**SLC44A4 (Choline transporter-like protein 4) in Homo sapiens**

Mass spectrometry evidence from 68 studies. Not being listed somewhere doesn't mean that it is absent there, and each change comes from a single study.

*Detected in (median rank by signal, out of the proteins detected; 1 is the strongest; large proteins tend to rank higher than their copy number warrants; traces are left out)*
- semen — #170 of 720 (1 study)
- feces — #230 of 610 (1 study)
- sputum — #360 of 1400 (4 studies, 220 to 1100)
- bronchoalveolar lavage fluid — #430 of 1400 (4 studies, 300 to 520)
- nasal epithelium ALI culture — #920 of 4300 (1 study)
- nasal epithelium ALI culture (Homo sapiens with Severe acute respiratory syndrome coronavirus 2) — #1100 of 4300 (1 study)
- bronchoalveolar lavage fluid (Homo sapiens with Severe acute respiratory syndrome coronavirus 2) — #470 of 720 (1 study)
- amniotic fluid — #820 of 1700 (2 studies, 650 to 980)
- uterine fluid — #1000 of 2400 (1 study)
- intestinal organoid monolayers (Homo sapiens with microbial community) — #1700 of 6300 (1 study)
- VCaP cells — #2200 of 7100 (1 study)
- urine — #1300 of 2000 (5 studies, 490 to 1400)
- sperm — #2100 of 5000 (3 studies, 1200 to 3500)
- liver metastasis — #2600 of 7000 (1 study)
- colon goblet cells — #2700 of 6800 (1 study)
- tear fluid — #1900 of 3200 (2 studies, 1700 to 2100)
- jejunal mucosa — #3200 of 6400 (1 study)
- jejunal enterocytes — #3100 of 6200 (1 study)
- bronchial epithelial cells — #2400 of 3700 (1 study)
- LNCaP cells — #3200 of 6300 (1 study)
- colon — #2600 of 4400 (1 study)
- patient-derived tumoroids — #3400 of 6600 (1 study)
- Calu-3 cells (Homo sapiens with Severe acute respiratory syndrome coronavirus 2) — #3600 of 7500 (2 studies, 2200 to 5000)
- jejunal enteroids — #3500 of 6700 (1 study)
- colorectal tumor — #4300 of 10000 (1 study)
- intestinal epithelial cell monolayers — #3300 of 5500 (1 study)
- enteroids — #3600 of 6300 (1 study)
- colon mucosa — #2900 of 4200 (1 study)
- prostate cancer organoids — #4100 of 7100 (1 study)
- kidney cortex — #3800 of 6200 (1 study)
- colon organoids — #4400 of 7400 (1 study)
- metastatic pancreatic ductal adenocarcinoma tumor — #4400 of 7000 (1 study)
- transplanted colon organoids — #4400 of 6700 (1 study)
- H441 cells — #4900 of 7600 (1 study)
- gastric cancer cell lines — #5000 of 7500 (1 study)
- HT-29 cells — #6200 of 9400 (2 studies, 6000 to 6400)
- ovarian tumor — #6100 of 8900 (1 study)
- LS180 cells — #7100 of 11000 (1 study)

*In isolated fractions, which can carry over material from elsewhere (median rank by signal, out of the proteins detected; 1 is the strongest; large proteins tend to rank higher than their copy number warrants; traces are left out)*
- nasal epithelial cells, mucus — #71 of 4000 (1 study)
- bronchial epithelial cells, mucus — #82 of 4000 (1 study)
- amniotic fluid, extracellular vesicles — #80 of 3400 (3 studies, 46 to 140)
- urine, extracellular vesicles — #270 of 1100 (7 studies, 120 to 380)

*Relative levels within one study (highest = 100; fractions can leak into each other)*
- SUM185PE cells 100, MDA-MB-453 cells 12, HCC1937 cells 10, MDA-MB-231 cells 10, down to HCC2157 cells 7
- fractions of neural stem cells: cytosol 100, whole 93, nucleus 41

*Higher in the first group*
- differentiated epithelial cells of human colon organoids grown in vitro vs stem cells of human colon organoids grown in vitro | differentiated cells vs stem cells | 2.1-fold (n=3)
- goblet cells of human colon organoids grown in vitro vs stem cells of human colon organoids grown in vitro | goblet cells vs stem cells | 1.7-fold (n=3)
- microdissected parenchymal regions of pancreas from pancreatic ductal adenocarcinoma patients | neoplastic parenchyma vs histologically healthy acinar parenchyma | 5.1-fold (n=9)
- human jejunal enteroids derived from adult stem cells | basal-out suspension culture vs Matrigel culture, both in differentiation medium for 6 days | 3.8-fold (n=4)
- human jejunal enteroids derived from adult stem cells | apical-out suspension culture vs Matrigel culture, both in differentiation medium for 6 days | 2.1-fold (n=4)
- human LNCaP cells grown in charcoal-stripped serum medium | 10 nM R1881 vs ethanol vehicle | quantified only in R1881 (n=3)
- sputum of adults and adolescents | primary ciliary dyskinesia vs cystic fibrosis before therapy | 1.7-fold (n=29)
- human VCaP prostate cancer cells after 2 days in hormone-deprived medium | 1 nM R1881 for 28 h vs DMSO | 1.8-fold (n=3)

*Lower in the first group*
- human Calu-3 lung adenocarcinoma cells | alpha variant SARS-CoV-2 (3 days) vs not infected | 1.6-fold (n=3)
- human Calu-3 lung adenocarcinoma cells | alpha variant SARS-CoV-2 (7 days) vs not infected | 1.6-fold (n=3)
- laser-microdissected epithelial cells from human fallopian tube lesions and high-grade serous carcinoma | STIL vs FOXJ1-negative epithelium | 2.3-fold (n=8)
- laser-microdissected epithelial cells from human fallopian tube lesions and high-grade serous carcinoma | p53 signature vs FOXJ1-negative epithelium | 3.1-fold (n=5)
- early-stage non-small cell lung cancer tumours | squamous cell carcinoma vs adenocarcinoma | 2.8-fold (n=32)
- early-stage non-small cell lung cancer tumours | large cell carcinoma vs adenocarcinoma | 2.6-fold (n=22)
- early-stage non-small cell lung cancer tumours | large cell neuroendocrine carcinoma vs adenocarcinoma | 2.6-fold (n=10)

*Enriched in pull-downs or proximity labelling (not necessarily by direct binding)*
- neutravidin pull-downs of clicked probe-labeled proteins from human epithelial cancer cells | x-alk-IAA probe with UV vs without UV | 4.6-fold (n=4)

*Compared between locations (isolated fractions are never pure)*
- laser-microdissected epithelial cells from human fallopian tube lesions and high-grade serous carcinoma | FOXJ1-positive vs FOXJ1-negative epithelium | 2.6-fold higher (n=25)
- human neural stem cells | nucleus vs whole cell input | 2.1-fold lower (n=4)
- human neural stem cells | nucleus vs cytosol | 2.4-fold lower (n=4)
- Homo sapiens | ductal organoids vs exocrine tissue | quantified only in Ductal organoids (n=2)